# A0A6B0VC84, Putative plasminogen activator inhibitor 1 rna-binding protein in Ixodes ricinus

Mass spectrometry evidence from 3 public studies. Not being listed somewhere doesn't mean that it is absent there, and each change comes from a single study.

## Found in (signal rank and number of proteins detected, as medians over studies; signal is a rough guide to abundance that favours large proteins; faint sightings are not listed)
- midgut [#120 of 430 (3 studies, 54 to 140)]

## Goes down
- midgut of Ixodes ricinus nymphs; two days of feeding vs unfed: 2.4× (n=3)
- midgut of Ixodes ricinus nymphs; fully fed vs unfed: 3.9× (n=3)